Macaca fascicularis ACTB, Actin, cytoplasmic 1

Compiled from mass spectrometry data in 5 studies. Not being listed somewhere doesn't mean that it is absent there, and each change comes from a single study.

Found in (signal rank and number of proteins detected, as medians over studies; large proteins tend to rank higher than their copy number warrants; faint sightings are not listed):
cerebral cortex; no. 6 of 5300 (1 study)
spinal cord; no. 8 of 5200 (1 study)
liver; no. 19 of 4300 (1 study)
sperm; no. 84 of 1500 (1 study)
cerebrospinal fluid; no. 100 of 640 (1 study)

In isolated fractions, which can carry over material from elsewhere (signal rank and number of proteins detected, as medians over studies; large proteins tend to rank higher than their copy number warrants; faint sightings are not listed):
cerebral cortex, synaptosomes; no. 57 of 7900 (1 study)